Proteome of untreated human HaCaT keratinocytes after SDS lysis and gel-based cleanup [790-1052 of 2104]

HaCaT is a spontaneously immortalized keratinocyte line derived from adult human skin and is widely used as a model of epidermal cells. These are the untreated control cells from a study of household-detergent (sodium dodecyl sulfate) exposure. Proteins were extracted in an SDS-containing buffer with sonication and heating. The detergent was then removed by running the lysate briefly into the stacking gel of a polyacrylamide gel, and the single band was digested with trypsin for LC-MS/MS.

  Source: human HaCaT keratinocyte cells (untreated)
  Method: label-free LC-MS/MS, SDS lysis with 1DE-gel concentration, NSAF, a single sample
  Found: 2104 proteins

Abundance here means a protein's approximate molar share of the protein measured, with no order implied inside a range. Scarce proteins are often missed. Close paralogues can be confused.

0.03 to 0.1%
  Ribosomal RNA small subunit methyltransferase NEP1 (Fragment) (A0A087WWQ2_HUMAN) (A0A087WWQ2)
  Junctional adhesion molecule 1 (A0A087WY82_HUMAN) (A0A087WY82)
  MICOS complex subunit (A0A087WYF7_HUMAN) (A0A087WYF7)
  Flavoprotein subunit of complex II (A0A087X1I3_HUMAN) (A0A087X1I3)
  G_PROTEIN_RECEP_F1_2 domain-containing protein (A0A0B4J269_HUMAN) (A0A0B4J269)
  F-actin-capping protein subunit alpha (A0A0D9SET8_HUMAN) (A0A0D9SET8)
  ACO2
  ACOT7
  ACTL6A
  ADPGK
  ALDH3A1
  ARF4
  ARL6IP5
  ATAD3B
  ATP1B1
  ATP2A2
  ATP5F1E
  ATP5MF
  ATP6V1E1
  BUD31
  CAPN1
  CAPZA2
  CASP14
  CCDC47
  CCT7
  CDK5RAP3
  CHP1
  CNPY2
  COX7A2L
  CPOX
  CSNK2B
  CTNND1
  DEK
  DHX15
  DHX9
  DNAJB11
  Ezrin (E7EQR4_HUMAN) (E7EQR4)
  Plakophilin-3 (Fragment) (E9PJR7_HUMAN) (E9PJR7)
  EMC8
  F11R
  HDAC1
  HK1
  IER3IP1
  IMP3
  KRT76
  LAMTOR2
  LSM4
  LYPLA1
  ME2
  MPZL2
  MRPL11
  MRPL41
  MRPL46
  MRPL47
  MRPL58
  MRPL9
  MRPS14
  MRPS2
  MRPS27
  MRPS6
  NARS1
  NDUFB11
  NDUFB6
  NME3
  NUP62
  PCBP2
  PGAM2
  PKP3
  PLGRKT
  PMPCB
  POFUT1
  PRKCSH
  PRNP
  PSMB2
  PSMC3
  PSMC4
  PSMC6
  PSMD6
  PSME3
  PTGES2
  PTRH2
  28S ribosomal protein S2, mitochondrial (Fragment) (Q5T8A0_HUMAN) (Q5T8A0)
  RAP2A
  RARS1
  RBM3
  RDH10
  RMDN1
  RPL34
  RRAS
  RRAS2
  SARNP
  SERPINB3
  SF3A3
  SLC25A22
  SMU1
  SNRNP40
  SPTLC1
  SUCLA2
  SYNJ2BP
  TFRC
  THOC3
  TIMM9
  TMED3
  TMEM167A
  TMT1A
  TNFAIP2
  TUBB3
  TXNDC12
  VSNL1
  WDR12
  ZNF207

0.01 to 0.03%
  Putative glutamine amidotransferase-like class 1 domain-containing protein 3B, mitochondrial (Fragment) (A0A096LNJ1_HUMAN) (A0A096LNJ1)
  Frataxin, mitochondrial (A0A2R8Y5A1)
  ACAA1
  AGPS
  AIMP2
  ANXA7
  API5
  ARFRP1
  ARMC10
  ARPC3
  ATL3
  ATP5MK
  BANF1
  BLVRA
  BSG
  CAPNS1
  CBX1
  CD82
  CELF1
  CHID1
  CIRBP
  CKMT2
  CMAS
  COASY
  CORO1C
  CPT2
  CRIP2
  CRYZ
  CTSD
  CTSH
  DARS2
  DDB2
  DDX21
  DDX47
  DLAT
  DSP
  28S ribosomal protein S27, mitochondrial (E5RJ73_HUMAN) (E5RJ73)
  EFTUD2
  EGFR
  EHD2
  EHD4
  EIF3M
  EIF4A2
  EMC2
  EMC3
  EMC7
  EPCAM
  ERGIC1
  ERLIN1
  EXOSC6
  FAU
  FBLL1
  FKBP11
  FUBP3
  GALNT2
  GARS1
  GNA11
  GNAO1
  GORASP2
  GSN
  GSTO1
  GTPBP4
  H1-6
  HCCS
  HDAC2
  HDHD3
  HLA-C
  HLA-E
  HM13
  HP1BP3
  HPRT1
  ISG15
  KARS1
  KHDRBS1
  KRT25
  KRT28
  KRT73
  KRT78
  LAMTOR3
  LEMD2
  LYZ
  RRM domain-containing protein (Fragment) (M0QYT0_HUMAN) (M0QYT0)
  MARCHF5
  MEAK7
  MECR
  MRPL1
  MRPL14
  MRPL15
  MRPL16
  MRPL17
  MRPL18
  MRPL22
  MRPL37
  MRPL38
  MRPL44
  MRPS18B
  MRPS9
  MSN
  NAPA
  NCEH1
  NDUFC2-KCTD14
  NUP37
  PACSIN3
  PGD
  PGK2
  PKP1
  PNP
  POF1B
  POLR1C
  POTEJ
  PPIH
  PPP2R1A
  PSMA8
  PSMC2
  PSMC5
  PSMD12
  PSME2
  PYGB
  RAB27B
  RAB35
  RANGAP1
  RCL1
  RNH1
  RNPS1
  RPP30
  SDF2L1
  SDHA
  SEC61G
  SEPTIN7
  SERPINB4
  SLC1A5
  SLC30A7
  SNRNP70
  SNRPA
  SORD
  SQSTM1
  SRP14
  SRPRA
  SSR1
  SSR3
  STX4
  SYNCRIP
  TBL2
  TIMM13
  TIMM44
  TM9SF2
  TMEM126A
  TMEM256-PLSCR3
  TRA2A
  TXNRD2
  VPS29
  YBX3